== Neurospora crassa NCU03929 – Acyl-CoA synthetase ==

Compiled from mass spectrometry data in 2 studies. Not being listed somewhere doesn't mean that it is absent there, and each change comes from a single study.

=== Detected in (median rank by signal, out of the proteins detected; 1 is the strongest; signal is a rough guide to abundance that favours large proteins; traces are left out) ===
conidia  #780 of 3600 (1 study)
mycelium  #890 of 3600 (1 study)
cultured cells  #1400 of 3600 (1 study)